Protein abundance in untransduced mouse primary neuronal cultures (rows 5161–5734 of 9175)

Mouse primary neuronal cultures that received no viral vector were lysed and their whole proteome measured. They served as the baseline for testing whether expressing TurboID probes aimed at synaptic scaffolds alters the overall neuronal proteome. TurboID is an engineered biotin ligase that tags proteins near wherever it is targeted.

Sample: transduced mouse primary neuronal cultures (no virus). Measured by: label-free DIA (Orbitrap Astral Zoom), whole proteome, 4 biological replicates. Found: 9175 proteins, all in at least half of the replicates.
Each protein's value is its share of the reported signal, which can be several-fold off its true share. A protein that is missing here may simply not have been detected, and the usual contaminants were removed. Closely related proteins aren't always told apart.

| gene | amount (ppm) | found in |
| --- | --- | --- |
| Fam98c | 11 | 4/4 |
| Mettl22 | 11 | 4/4 |
| Trim37 | 11 | 4/4 |
| Amdhd2 | 11 | 4/4 |
| Sh3yl1 | 11 | 4/4 |
| Insr | 11 | 4/4 |
| Eef1akmt1 | 11 | 4/4 |
| Ube2j1 | 11 | 4/4 |
| Slc25a35 | 11 | 4/4 |
| Slc39a3 | 11 | 4/4 |
| Slc23a2 | 11 | 4/4 |
| Utp15 | 11 | 4/4 |
| Ears2 | 11 | 4/4 |
| Mthfd2 | 11 | 4/4 |
| Slc36a1 | 11 | 4/4 |
| Antkmt | 11 | 4/4 |
| Map3k4 | 11 | 4/4 |
| Ext1 | 11 | 4/4 |
| Selenoh | 11 | 4/4 |
| Ptprn | 11 | 4/4 |
| Larp6 | 11 | 4/4 |
| Disp2 | 11 | 4/4 |
| Nek9 | 11 | 4/4 |
| Adcy3 | 11 | 4/4 |
| Tmppe | 11 | 4/4 |
| Srp19 | 11 | 4/4 |
| Hdac9 | 11 | 4/4 |
| Xpnpep3 | 11 | 4/4 |
| Mfhas1 | 11 | 4/4 |
| Llgl1 | 11 | 4/4 |
| Amacr | 11 | 4/4 |
| Arg1 | 11 | 4/4 |
| Cntrob | 11 | 4/4 |
| Lrfn3 | 11 | 4/4 |
| Ubac1 | 11 | 4/4 |
| Ccnc | 11 | 4/4 |
| Dennd4b | 11 | 4/4 |
| Kyat1 | 11 | 4/4 |
| Papola | 11 | 4/4 |
| Rnf141 | 11 | 4/4 |
| Snapin | 11 | 4/4 |
| Gorasp1 | 11 | 4/4 |
| Asic2 | 11 | 4/4 |
| Pdzd8 | 11 | 4/4 |
| Bicd2 | 11 | 4/4 |
| Rusf1 | 11 | 4/4 |
| Thumpd3 | 11 | 4/4 |
| Azi2 | 11 | 4/4 |
| Ccdc88c | 11 | 4/4 |
| Tubgcp3 | 11 | 4/4 |
| Rbm12b2 | 11 | 4/4 |
| Dnajc30 | 11 | 4/4 |
| Maco1 | 11 | 4/4 |
| Rpa2 | 11 | 4/4 |
| Dynlrb1 | 11 | 4/4 |
| Lmo4 | 11 | 4/4 |
| Nelfcd | 11 | 4/4 |
| Ccdc9 | 11 | 4/4 |
| Faap100 | 11 | 4/4 |
| Heatr3 | 11 | 4/4 |
| Wbp4 | 11 | 4/4 |
| Lrfn1 | 11 | 4/4 |
| Coro2a | 11 | 4/4 |
| Lztr1 | 11 | 4/4 |
| Ercc4 | 11 | 4/4 |
| Psmg3 | 11 | 4/4 |
| Wdr74 | 11 | 4/4 |
| Bltp3b | 11 | 4/4 |
| Pcdhga4 | 11 | 4/4 |
| Dtnb | 11 | 4/4 |
| Ccdc174 | 11 | 4/4 |
| Fcho2 | 11 | 4/4 |
| Fbxl15 | 11 | 4/4 |
| Decr1 | 11 | 4/4 |
| Pcnx3 | 11 | 4/4 |
| Tjp2 | 11 | 4/4 |
| Tmem186 | 11 | 4/4 |
| Nhlrc2 | 11 | 4/4 |
| Ehd4 | 11 | 4/4 |
| Cdc73 | 11 | 4/4 |
| Glrx | 11 | 4/4 |
| Slitrk5 | 11 | 4/4 |
| Chd8 | 11 | 4/4 |
| Dnajc27 | 11 | 4/4 |
| Slc2a6 | 11 | 4/4 |
| Dpagt1 | 11 | 4/4 |
| Lgmn | 11 | 4/4 |
| Speg | 11 | 4/4 |
| Pald1 | 11 | 4/4 |
| Ppp1r16a | 11 | 4/4 |
| Nub1 | 11 | 4/4 |
| Pon2 | 11 | 4/4 |
| Ift81 | 11 | 4/4 |
| Gclc | 11 | 4/4 |
| Tut7 | 11 | 4/4 |
| Adamts15 | 11 | 4/4 |
| Exosc4 | 11 | 4/4 |
| Tbcel | 11 | 4/4 |
| Cdv3 | 11 | 4/4 |
| Ddi2 | 11 | 4/4 |
| Tmem160 | 11 | 4/4 |
| Poglut1 | 11 | 4/4 |
| Rchy1 | 10 | 4/4 |
| Ccdc120 | 10 | 4/4 |
| Plat | 10 | 4/4 |
| Sac3d1 | 10 | 4/4 |
| Nos1ap | 10 | 4/4 |
| Crlf1 | 10 | 4/4 |
| Ints15 | 10 | 4/4 |
| Cep97 | 10 | 4/4 |
| Grcc10 | 10 | 4/4 |
| Ncoa1 | 10 | 4/4 |
| Sntb2 | 10 | 4/4 |
| Ubxn7 | 10 | 4/4 |
| Cpn1 | 10 | 4/4 |
| Adat1 | 10 | 4/4 |
| Igfbpl1 | 10 | 4/4 |
| Plp2 | 10 | 4/4 |
| Brd1 | 10 | 4/4 |
| Xrcc6 | 10 | 4/4 |
| Tatdn1 | 10 | 4/4 |
| Dnaaf10 | 10 | 4/4 |
| Hltf | 10 | 4/4 |
| Abtb3 | 10 | 4/4 |
| Erbin | 10 | 4/4 |
| Virma | 10 | 4/4 |
| Ipo13 | 10 | 4/4 |
| Unc119 | 10 | 4/4 |
| Nt5m | 10 | 4/4 |
| Kcnj3 | 10 | 4/4 |
| Ankrd50 | 10 | 4/4 |
| Nup43 | 10 | 4/4 |
| Med1 | 10 | 4/4 |
| Asic1 | 10 | 4/4 |
| Tcirg1 | 10 | 3/4 |
| Mpp1 | 10 | 4/4 |
| Coq4 | 10 | 4/4 |
| Chodl | 10 | 4/4 |
| Sergef | 10 | 4/4 |
| Rell1 | 10 | 2/4 |
| Cenpt | 10 | 2/4 |
| Tmf1 | 10 | 4/4 |
| Tnks | 10 | 4/4 |
| Ift140 | 10 | 4/4 |
| Sh3bgrl2 | 10 | 4/4 |
| Chka | 10 | 4/4 |
| Noa1 | 10 | 4/4 |
| Znf771 | 10 | 4/4 |
| Znf48 | 10 | 4/4 |
| Cwc22 | 10 | 4/4 |
| Cdk5r2 | 10 | 4/4 |
| Ccdc85a | 10 | 4/4 |
| Trpc4ap | 10 | 4/4 |
| Nifk | 10 | 4/4 |
| Csrp1 | 10 | 4/4 |
| Samd1 | 10 | 4/4 |
| Dcaf13 | 10 | 4/4 |
| Ndufv3 | 10 | 4/4 |
| Appl2 | 10 | 4/4 |
| Iqgap1 | 10 | 4/4 |
| Csmd2 | 10 | 4/4 |
| Kndc1 | 10 | 4/4 |
| Sumo3 | 10 | 4/4 |
| Med15 | 10 | 4/4 |
| Rnasel | 10 | 4/4 |
| Npdc1 | 10 | 4/4 |
| Cert1 | 10 | 4/4 |
| Dnaaf9 | 10 | 4/4 |
| Man1a2 | 9.9 | 4/4 |
| Tmem41a | 9.9 | 4/4 |
| Sema6a | 9.9 | 4/4 |
| Tvp23b | 9.9 | 4/4 |
| Krit1 | 9.9 | 4/4 |
| Nudcd2 | 9.9 | 4/4 |
| Sec23b | 9.9 | 4/4 |
| Slc38a10 | 9.9 | 4/4 |
| Rgs6 | 9.9 | 4/4 |
| Ulk2 | 9.9 | 4/4 |
| Utp4 | 9.9 | 4/4 |
| Serpini1 | 9.9 | 4/4 |
| Yipf1 | 9.9 | 4/4 |
| Cdh11 | 9.9 | 4/4 |
| Pdcd2l | 9.9 | 3/4 |
| Cdk19 | 9.9 | 4/4 |
| Kpna2 | 9.9 | 4/4 |
| Tns3 | 9.8 | 3/4 |
| Mnt | 9.8 | 4/4 |
| Ube2e3 | 9.8 | 4/4 |
| Lyst | 9.8 | 4/4 |
| Entpd4 | 9.8 | 4/4 |
| Cox7a2 | 9.8 | 4/4 |
| Dipk1b | 9.8 | 4/4 |
| Tbc1d4 | 9.8 | 4/4 |
| Klhl12 | 9.8 | 4/4 |
| Dpp7 | 9.8 | 4/4 |
| Prss12 | 9.8 | 4/4 |
| Iap | 9.8 | 4/4 |
| Smg8 | 9.8 | 4/4 |
| Pbdc1 | 9.8 | 4/4 |
| Slc35e3 | 9.8 | 4/4 |
| Nudt16 | 9.8 | 4/4 |
| Bicd1 | 9.8 | 4/4 |
| Nup88 | 9.8 | 4/4 |
| Srp9 | 9.8 | 4/4 |
| Prkg2 | 9.8 | 4/4 |
| Unc13b | 9.7 | 4/4 |
| Trim24 | 9.7 | 4/4 |
| Creg1 | 9.7 | 4/4 |
| Elfn1 | 9.7 | 4/4 |
| R3hdm2 | 9.7 | 4/4 |
| Dzank1 | 9.7 | 4/4 |
| Vps54 | 9.7 | 4/4 |
| Smcr8 | 9.7 | 4/4 |
| Bcl9l | 9.7 | 4/4 |
| Kctd13 | 9.7 | 4/4 |
| Crebbp | 9.7 | 4/4 |
| Matcap1 | 9.7 | 4/4 |
| Dapk1 | 9.6 | 4/4 |
| Slc35a1 | 9.6 | 4/4 |
| Msantd1 | 9.6 | 4/4 |
| Fam76b | 9.6 | 4/4 |
| Slc25a40 | 9.6 | 4/4 |
| Eln | 9.6 | 4/4 |
| Tmem169 | 9.6 | 4/4 |
| Rnf41 | 9.6 | 4/4 |
| Smndc1 | 9.6 | 4/4 |
| Mtus2 | 9.6 | 4/4 |
| Ankrd63 | 9.6 | 4/4 |
| Galnt16 | 9.6 | 4/4 |
| Asphd2 | 9.6 | 4/4 |
| Lrrc49 | 9.6 | 4/4 |
| Ddx20 | 9.6 | 4/4 |
| Polr3h | 9.5 | 4/4 |
| B4galnt4 | 9.5 | 4/4 |
| Polg2 | 9.5 | 4/4 |
| Tbc1d25 | 9.5 | 4/4 |
| Ric1 | 9.5 | 4/4 |
| Atg101 | 9.5 | 4/4 |
| Erf | 9.5 | 4/4 |
| Doc2a | 9.5 | 4/4 |
| Plekhb2 | 9.5 | 4/4 |
| Adam9 | 9.5 | 4/4 |
| Tubg1 | 9.5 | 4/4 |
| Colgalt1 | 9.5 | 4/4 |
| Engase | 9.5 | 4/4 |
| Aff4 | 9.5 | 4/4 |
| Wdr20 | 9.5 | 4/4 |
| Adra1b | 9.4 | 4/4 |
| Cdk5r1 | 9.4 | 4/4 |
| Vps72 | 9.4 | 4/4 |
| Nop16 | 9.4 | 4/4 |
| Pou3f1 | 9.4 | 4/4 |
| Suds3 | 9.4 | 4/4 |
| Glcci1 | 9.4 | 4/4 |
| Strada | 9.4 | 4/4 |
| Prkab1 | 9.4 | 4/4 |
| Gprasp2 | 9.3 | 4/4 |
| Mroh1 | 9.3 | 4/4 |
| Iws1 | 9.3 | 4/4 |
| Phf2 | 9.3 | 4/4 |
| Faxc | 9.3 | 4/4 |
| Cpne3 | 9.3 | 4/4 |
| Mrpl41 | 9.3 | 4/4 |
| Plxdc2 | 9.3 | 4/4 |
| Dgkb | 9.3 | 4/4 |
| Stk38 | 9.3 | 4/4 |
| Kcnj4 | 9.3 | 4/4 |
| Gpr107 | 9.3 | 4/4 |
| Atpaf1 | 9.3 | 4/4 |
| Med25 | 9.2 | 4/4 |
| Zhx2 | 9.2 | 4/4 |
| Sc5d | 9.2 | 4/4 |
| Rrm2b | 9.2 | 4/4 |
| Uqcc2 | 9.2 | 4/4 |
| Arl4c | 9.2 | 4/4 |
| Spout1 | 9.2 | 4/4 |
| Fastkd2 | 9.2 | 4/4 |
| Larp4 | 9.2 | 4/4 |
| Lrrc8d | 9.2 | 4/4 |
| QNG1 | 9.2 | 4/4 |
| Gab2 | 9.2 | 4/4 |
| Lmbr1 | 9.2 | 4/4 |
| Fbxw5 | 9.2 | 4/4 |
| Snx10 | 9.2 | 4/4 |
| Shisa9 | 9.2 | 4/4 |
| Pacc1 | 9.2 | 4/4 |
| Eogt | 9.2 | 4/4 |
| Thoc1 | 9.2 | 4/4 |
| Slc4a4 | 9.2 | 4/4 |
| Kdsr | 9.2 | 4/4 |
| Iscu | 9.2 | 4/4 |
| Unk | 9.1 | 4/4 |
| Armc9 | 9.1 | 4/4 |
| Atp4a | 9.1 | 4/4 |
| Dnaaf5 | 9.1 | 4/4 |
| Vps13a | 9.1 | 4/4 |
| Hace1 | 9.1 | 4/4 |
| Fbxo30 | 9.1 | 4/4 |
| Rnf13 | 9.1 | 4/4 |
| Ppp3cc | 9.1 | 4/4 |
| Wdr45 | 9.1 | 4/4 |
| Chpf | 9.1 | 4/4 |
| Abcb10 | 9.1 | 4/4 |
| Zrsr2-ps1 | 9.1 | 4/4 |
| Snx14 | 9.1 | 4/4 |
| Cox20 | 9.1 | 4/4 |
| Qrsl1 | 9.1 | 4/4 |
| Spred1 | 9.1 | 4/4 |
| Htra1 | 9.1 | 4/4 |
| Rassf2 | 9.1 | 4/4 |
| Tnc | 9.1 | 4/4 |
| Gltp | 9 | 4/4 |
| Atrnl1 | 9 | 4/4 |
| Smap | 9 | 4/4 |
| Mettl13 | 9 | 4/4 |
| Adam15 | 9 | 4/4 |
| Alg1 | 9 | 4/4 |
| Smyd2 | 9 | 4/4 |
| Arhgef26 | 9 | 4/4 |
| Cnnm3 | 9 | 4/4 |
| Rnf114 | 9 | 4/4 |
| Pnma2 | 9 | 4/4 |
| Cd2bp2 | 9 | 4/4 |
| Sesn2 | 9 | 4/4 |
| Grk3 | 9 | 4/4 |
| Rpap1 | 9 | 4/4 |
| Pfdn2 | 9 | 4/4 |
| Ctps2 | 9 | 4/4 |
| Ddx19a | 9 | 4/4 |
| Mars2 | 9 | 4/4 |
| Tmem143 | 9 | 4/4 |
| Slitrk3 | 9 | 4/4 |
| Dffa | 9 | 4/4 |
| Rsrc2 | 8.9 | 4/4 |
| Pwwp4a | 8.9 | 4/4 |
| Fiz1 | 8.9 | 4/4 |
| Dhfr | 8.9 | 4/4 |
| Selenoo | 8.9 | 4/4 |
| Tbc1d22a | 8.9 | 4/4 |
| Ddx31 | 8.9 | 4/4 |
| Ada | 8.9 | 4/4 |
| Ak4 | 8.9 | 4/4 |
| Tbl3 | 8.9 | 4/4 |
| Angel2 | 8.9 | 4/4 |
| Crlf3 | 8.9 | 4/4 |
| Tmem59 | 8.9 | 4/4 |
| Slc25a14 | 8.9 | 4/4 |
| Kcna4 | 8.9 | 4/4 |
| Tfcp2 | 8.9 | 4/4 |
| Sipa1l2 | 8.8 | 4/4 |
| Nmd3 | 8.8 | 4/4 |
| Ppp1r1b | 8.8 | 4/4 |
| Fbxw7 | 8.8 | 4/4 |
| Zdhhc3 | 8.8 | 4/4 |
| Ly6e | 8.8 | 4/4 |
| Ankrd46 | 8.8 | 4/4 |
| Klhdc8b | 8.8 | 4/4 |
| Znrf1 | 8.7 | 4/4 |
| Slc1a5 | 8.7 | 3/4 |
| Nr2f2 | 8.7 | 4/4 |
| Brix1 | 8.7 | 4/4 |
| R3hcc1 | 8.7 | 4/4 |
| Slc2a1 | 8.7 | 4/4 |
| Ulk3 | 8.7 | 4/4 |
| Galnt17 | 8.7 | 4/4 |
| Gtf2e1 | 8.7 | 4/4 |
| Acot8 | 8.7 | 4/4 |
| Actl6a | 8.7 | 4/4 |
| Cdk7 | 8.7 | 4/4 |
| Plekha1 | 8.7 | 4/4 |
| Kat5 | 8.7 | 4/4 |
| Mmd | 8.6 | 4/4 |
| Pcm1 | 8.6 | 4/4 |
| Grik3 | 8.6 | 4/4 |
| Sfxn4 | 8.6 | 4/4 |
| Tmem150c | 8.6 | 4/4 |
| Nme6 | 8.6 | 4/4 |
| Mfsd10 | 8.6 | 4/4 |
| Eid2 | 8.6 | 4/4 |
| Atf7ip | 8.6 | 4/4 |
| Ercc1 | 8.6 | 4/4 |
| Dglucy | 8.6 | 4/4 |
| Mical1 | 8.5 | 4/4 |
| Tbr1 | 8.5 | 4/4 |
| Nnmt | 8.5 | 4/4 |
| Rbbp6 | 8.5 | 4/4 |
| Safb2 | 8.5 | 4/4 |
| Chic2 | 8.5 | 4/4 |
| Ireb2 | 8.5 | 4/4 |
| Yipf5 | 8.5 | 4/4 |
| Atox1 | 8.5 | 4/4 |
| Khnyn | 8.5 | 4/4 |
| Syt4 | 8.5 | 4/4 |
| Alg11 | 8.5 | 4/4 |
| Washc2 | 8.5 | 4/4 |
| Frg1 | 8.5 | 4/4 |
| Tmem101 | 8.5 | 4/4 |
| Snrnp27 | 8.5 | 4/4 |
| Msi1 | 8.5 | 4/4 |
| Zmat2 | 8.5 | 4/4 |
| Arnt2 | 8.5 | 4/4 |
| Tmem223 | 8.5 | 4/4 |
| Higd1a | 8.5 | 4/4 |
| Arl6ip6 | 8.5 | 4/4 |
| Pacsin3 | 8.5 | 4/4 |
| Klhl14 | 8.4 | 4/4 |
| Gpc3 | 8.4 | 4/4 |
| Crabp1 | 8.4 | 4/4 |
| Nop9 | 8.4 | 4/4 |
| Nipal3 | 8.4 | 4/4 |
| Mib1 | 8.4 | 4/4 |
| Manea | 8.4 | 4/4 |
| Nicn1 | 8.4 | 4/4 |
| Npl | 8.4 | 4/4 |
| Ints11 | 8.4 | 4/4 |
| Tbc1d1 | 8.4 | 4/4 |
| Cbln1 | 8.4 | 4/4 |
| Scly | 8.4 | 4/4 |
| Polr1c | 8.4 | 4/4 |
| Znf579 | 8.4 | 4/4 |
| Acsl5 | 8.4 | 4/4 |
| Wiz | 8.4 | 4/4 |
| Qsox1 | 8.4 | 4/4 |
| Tex261 | 8.3 | 4/4 |
| Gtf2h2 | 8.3 | 4/4 |
| Hyi | 8.3 | 3/4 |
| Hdac3 | 8.3 | 4/4 |
| Nup37 | 8.3 | 4/4 |
| Coq8b | 8.3 | 4/4 |
| Jmjd7 | 8.3 | 4/4 |
| Slc9a8 | 8.3 | 4/4 |
| Smc4 | 8.3 | 4/4 |
| Lsm7 | 8.3 | 3/4 |
| Sh3rf3 | 8.3 | 4/4 |
| Rasgef1a | 8.3 | 4/4 |
| Miga2 | 8.3 | 4/4 |
| Lrrc4 | 8.3 | 4/4 |
| Ephb6 | 8.3 | 4/4 |
| Sdf2l1 | 8.3 | 4/4 |
| Casc3 | 8.3 | 4/4 |
| Rims4 | 8.3 | 4/4 |
| Xxylt1 | 8.3 | 4/4 |
| Gstm7 | 8.3 | 4/4 |
| Elp5 | 8.3 | 4/4 |
| Znf629 | 8.3 | 4/4 |
| Slc27a1 | 8.2 | 4/4 |
| Parl | 8.2 | 4/4 |
| Ap4b1 | 8.2 | 4/4 |
| Stambpl1 | 8.2 | 4/4 |
| Acvr1 | 8.2 | 4/4 |
| Wdr75 | 8.2 | 4/4 |
| Arel1 | 8.2 | 4/4 |
| Mettl3 | 8.2 | 4/4 |
| Ubn1 | 8.2 | 3/4 |
| Mpped2 | 8.2 | 4/4 |
| Slc25a53 | 8.2 | 4/4 |
| Bptf | 8.2 | 4/4 |
| Rusc1 | 8.2 | 4/4 |
| Snx13 | 8.2 | 4/4 |
| Amn1 | 8.2 | 4/4 |
| Rgs9 | 8.2 | 3/4 |
| Zdhhc21 | 8.2 | 4/4 |
| Caly | 8.2 | 3/4 |
| Wwc2 | 8.2 | 4/4 |
| Nefh | 8.2 | 4/4 |
| Pdia5 | 8.1 | 4/4 |
| Setd6 | 8.1 | 4/4 |
| Pef1 | 8.1 | 4/4 |
| Ctu1 | 8.1 | 4/4 |
| Tasp1 | 8.1 | 4/4 |
| Tpmt | 8.1 | 4/4 |
| Ntn1 | 8.1 | 4/4 |
| Rictor | 8.1 | 4/4 |
| Iqgap2 | 8.1 | 4/4 |
| Slc17a5 | 8.1 | 4/4 |
| Slc25a18 | 8.1 | 4/4 |
| Xylb | 8.1 | 3/4 |
| Rpp25l | 8.1 | 4/4 |
| Dlgap2 | 8.1 | 4/4 |
| Trmt2a | 8.1 | 4/4 |
| Acp6 | 8.1 | 4/4 |
| Elp6 | 8.1 | 4/4 |
| Stim2 | 8.1 | 4/4 |
| Golph3l | 8.1 | 4/4 |
| Fzd3 | 8.1 | 4/4 |
| Cblb | 8.1 | 4/4 |
| Qpct | 8 | 4/4 |
| Itgb5 | 8 | 4/4 |
| Ncor1 | 8 | 4/4 |
| Cdkn2aip | 8 | 4/4 |
| Fam117b | 8 | 4/4 |
| Rgs7bp | 8 | 4/4 |
| IntS13 | 8 | 4/4 |
| Stk11ip | 8 | 4/4 |
| Slc12a6 | 8 | 4/4 |
| Phkb | 8 | 4/4 |
| Kif4 | 8 | 4/4 |
| Tspan5 | 8 | 4/4 |
| Gmip | 8 | 4/4 |
| Pcdhga7 | 8 | 4/4 |
| Wif1 | 8 | 4/4 |
| Tmem161b | 8 | 4/4 |
| Srek1 | 8 | 4/4 |
| Trmt1l | 8 | 4/4 |
| Abl1 | 8 | 4/4 |
| Manf | 8 | 4/4 |
| Tomm5 | 8 | 4/4 |
| Zfx | 8 | 4/4 |
| Eif2ak4 | 7.9 | 4/4 |
| Mtmr10 | 7.9 | 3/4 |
| Gdf10 | 7.9 | 4/4 |
| Pqbp1 | 7.9 | 4/4 |
| Map3k2 | 7.9 | 4/4 |
| Trmu | 7.9 | 4/4 |
| Zfyve26 | 7.9 | 4/4 |
| Dnaja4 | 7.9 | 4/4 |
| Bloc1s2 | 7.9 | 4/4 |
| Pex12 | 7.9 | 4/4 |
| Slain1 | 7.9 | 4/4 |
| Imp4 | 7.9 | 4/4 |
| St3gal1 | 7.9 | 4/4 |
| Slc27a3 | 7.9 | 4/4 |
| Pigo | 7.9 | 4/4 |
| Bfar | 7.9 | 4/4 |
| Cplx2 | 7.8 | 4/4 |
| Tut1 | 7.8 | 4/4 |
| Arpc1b | 7.8 | 4/4 |
| Kirrel3 | 7.8 | 4/4 |
| Acvr1b | 7.8 | 4/4 |
| Lyar | 7.8 | 4/4 |
| Acot2 | 7.8 | 4/4 |
| Usp35 | 7.8 | 4/4 |
| Tmed5 | 7.8 | 4/4 |
| Cnot4 | 7.8 | 4/4 |
| Tceal5 | 7.8 | 4/4 |
| Kgd4 | 7.8 | 4/4 |
| Dusp14 | 7.8 | 4/4 |
| Samd10 | 7.8 | 4/4 |
| Dcaf1 | 7.8 | 4/4 |
| Ubqln4 | 7.8 | 4/4 |
| Mcm2 | 7.8 | 4/4 |
| Osbpl5 | 7.8 | 4/4 |
| Aftph | 7.8 | 4/4 |
| Tbl1xr1 | 7.8 | 4/4 |
| Trafd1 | 7.8 | 4/4 |
| Spty2d1 | 7.8 | 4/4 |
| Wdr35 | 7.8 | 4/4 |
| Csdc2 | 7.8 | 4/4 |
| Akap7 | 7.8 | 4/4 |
| Ptprt | 7.8 | 4/4 |
| Tbl1x | 7.7 | 4/4 |
| Ptprj | 7.7 | 4/4 |
| Npc1 | 7.7 | 4/4 |
| Pecr | 7.7 | 4/4 |
| Coq7 | 7.7 | 4/4 |
| Nherf2 | 7.7 | 4/4 |
| Suz12 | 7.7 | 4/4 |
| Alkbh8 | 7.7 | 4/4 |
| Adcyap1r1 | 7.7 | 4/4 |
| Akt2 | 7.7 | 4/4 |
| Foxred2 | 7.7 | 4/4 |
| Slc4a1ap | 7.7 | 4/4 |
| Exosc2 | 7.7 | 4/4 |
| Prelid1 | 7.7 | 4/4 |
| Pus10 | 7.7 | 4/4 |
| Kdm5c | 7.7 | 4/4 |
| Lsm10 | 7.7 | 4/4 |
| Afg2b | 7.7 | 4/4 |
| Bag1 | 7.7 | 4/4 |
| Pias1 | 7.7 | 4/4 |
| Acsf2 | 7.7 | 4/4 |
| Parva | 7.7 | 4/4 |
| Adhfe1 | 7.7 | 4/4 |
| Dimt1 | 7.7 | 4/4 |